## Dickkopf-related protein 3 (Dkk3) in Mus musculus

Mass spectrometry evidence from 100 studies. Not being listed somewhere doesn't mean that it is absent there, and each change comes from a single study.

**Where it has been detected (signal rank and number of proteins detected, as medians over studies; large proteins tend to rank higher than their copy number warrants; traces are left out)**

- cerebrospinal fluid [rank 80 of 900 (8 studies, middle half 62 to 90)]
- amniotic fluid [rank 140 of 530 (1 study)]
- brain interstitial fluid [rank 180 of 510 (1 study)]
- blood plasma [rank 400 of 900 (6 studies, 220 to 500)]
- bronchoalveolar lavage fluid [rank 430 of 1100 (1 study)]
- right atrium [rank 1200 of 5500 (1 study)]
- blood serum [rank 510 of 950 (2 studies, 400 to 620)]
- urine [rank 900 of 2000 (1 study)]
- left atrium [rank 1700 of 5500 (1 study)]
- podocytes [rank 2200 of 7400 (1 study)]
- lens [rank 1600 of 3100 (2 studies, 1200 to 2000)]
- retina [rank 1900 of 4500 (5 studies, 1600 to 3600)]
- Neuro-2a cells [rank 2800 of 6900 (3 studies, 1400 to 4100)]
- lens fiber cells [rank 1600 of 2400 (1 study)]
- cerebral cortex [rank 2700 of 6500 (6 studies, 2100 to 3900)]
- fibroblasts [rank 3000 of 7900 (1 study)]
- corpus callosum [rank 2400 of 4500 (1 study)]
- heart [rank 2600 of 5400 (2 studies, 1700 to 3600)]
- calvarial osteoblasts [rank 2600 of 4800 (1 study)]
- hippocampal graft (Homo sapiens with Mus musculus) [rank 3200 of 7600 (1 study)]
- brain [rank 3100 of 6300 (10 studies, middle half 2500 to 3900)]
- hippocampus [rank 3000 of 5300 (15 studies, middle half 2500 to 3600)]
- thoracic aorta [rank 3700 of 7900 (1 study)]
- neural retina [rank 3100 of 5300 (1 study)]
- prefrontal cortex [rank 3200 of 5600 (4 studies, 1600 to 3700)]
- thalamus [rank 4100 of 8800 (1 study)]
- embryonic fibroblasts [rank 4400 of 8800 (3 studies, 4300 to 4500)]
- tenocytes [rank 3800 of 6200 (1 study)]
- embryo head [rank 4600 of 7400 (1 study)]
- striatum [rank 4600 of 7200 (2 studies, 3800 to 5400)]
- stomach [rank 5100 of 7700 (1 study)]

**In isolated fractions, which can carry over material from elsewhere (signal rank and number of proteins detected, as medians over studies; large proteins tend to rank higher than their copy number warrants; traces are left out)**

- Melan-a cells, culture medium [rank 88 of 850 (1 study)]
- fibroblasts, culture medium [rank 160 of 1900 (2 studies, 45 to 280)]
- keratinocytes, culture medium [rank 69 of 330 (1 study)]
- Tm1 cells, culture medium [rank 140 of 940 (1 study)]
- astrocytes, culture medium [rank 300 of 3400 (1 study)]
- cancer-associated fibroblasts, culture medium [rank 360 of 3400 (1 study)]
- blood serum, VLDL [rank 280 of 960 (1 study)]
- 9091 pancreatic cancer cells, culture medium [rank 730 of 2700 (1 study)]

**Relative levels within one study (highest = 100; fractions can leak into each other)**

- right atrium 100, left atrium 49

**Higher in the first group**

- trametinib plus nintedanib (3 days) vs untreated [secreted proteins in concentrated culture supernatant of mouse 9091 pancreatic cancer cells]: 10× (n=3)
- trametinib plus nintedanib (7 days) vs untreated [secreted proteins in concentrated culture supernatant of mouse 9091 pancreatic cancer cells]: 11× (n=3)
- malaria-associated ARDS at 7 days post-infection vs uninfected control [DTT/ACN-treated serum of adult male DBA/2 mice]: 3.6× (n=4)
- malaria-associated ARDS at 9 days post-infection vs uninfected control [DTT/ACN-treated serum of adult male DBA/2 mice]: 3.4× (n=4)
- 4 weeks vs 1 week of age [brain of C57BL/6J mice]: 1.6× (n=9)
- CYLD-deficient vs wild-type, day 3 of reprogramming [mouse embryonic fibroblasts and early iPSC colonies during reprogramming with Yamanaka factors]: 1.7× (n=3)
- postnatal day 1 vs embryonic day 15.5, wild type [whole lenses of postnatal day 1 C57BL/6J mice vs whole lenses of embryonic day 15.5 C57BL/6J mice]: 1.9× (n=3)
- bleomycin-induced fibrosis at day 28 vs healthy day 0 [lung tissue of mice]: 2.1× (n=4)
- 14-week-old vs 4-week-old females [sciatic nerve of C57BL/6J mice]: 1.7× (n=3)
- corneal abrasion (18 h) vs basal, in Pax6+/- mutant mice [tears of adult female mice]: quantified only in Female mutant abraded (n=5)
- proximal tubule megalin deletion vs Cre-negative control, before cardiac arrest and CPR [24 h urine collections from adult LRP2(fl/fl);apoE-Cre mice]: 3.9× (n=2)

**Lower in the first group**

- day 3 vs day 0 of reprogramming, wild-type [mouse embryonic fibroblasts and early iPSC colonies during reprogramming with Yamanaka factors]: 3.1× (n=3)
- day 3 vs day 0 of reprogramming, CYLD-deficient [mouse embryonic fibroblasts and early iPSC colonies during reprogramming with Yamanaka factors]: 2.8× (n=3)
- 200 nM halofuginone (5 h) vs untreated, in eIF2α S/S cells [mouse embryonic fibroblasts with wild-type eIF2α (S/S)]: 2× (n=2)
- GLP-1RA vs vehicle [hypothalamus of male diet-induced obese C57BL/6J mice]: 1.6× (n=5)
- postnatal day 30 vs postnatal day 1, wild type [whole lenses of postnatal day 30 C57BL/6J mice vs whole lenses of postnatal day 1 C57BL/6J mice]: 2.2× (n=3)
- BB94 vs DMSO [conditioned medium of cultured pancreatic cancer cells derived from KPCP mouse tumors]: 1.7× (n=3)

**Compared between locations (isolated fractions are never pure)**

- left atrium vs left ventricle [heart tissue of mice]: quantified only in left atrium (n=3)

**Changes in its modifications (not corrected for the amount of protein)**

- S295 phosphorylation (Q9QUN9): pilocarpine-induced status epilepticus vs mock treatment, both 4 h after, diazepam given to both [hippocampus of adult male C57BL/6N mice]: 1.4× lower (n=4)
- S295 phosphorylation (Q9QUN9): pilocarpine-induced status epilepticus vs mock treatment, both 24 h after, diazepam given to both [hippocampus of adult male C57BL/6N mice]: 1.4× lower (n=4)